# CAR 4:0;Me

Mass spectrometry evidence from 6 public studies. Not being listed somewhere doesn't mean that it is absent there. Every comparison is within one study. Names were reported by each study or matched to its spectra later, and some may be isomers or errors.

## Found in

• blood plasma (Homo sapiens) | 1 study
• liver (Homo sapiens) | 1 study
• primary tumor (Homo sapiens) | 1 study
• metastatic tumor (Homo sapiens) | 1 study
• A549 cells (Homo sapiens) | 1 study
• 143B cells (Homo sapiens) | 1 study
• 143B cells (Homo sapiens with Saccharomyces cerevisiae) | 1 study
• blood serum (Mus musculus) | 1 study
• liver (Rattus norvegicus) | 1 study

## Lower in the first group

• antimycin and myxothiazol (24 h) vs ethanol vehicle, in wild-type cells [human 143B osteosarcoma cells]: 1.6-fold (n=3)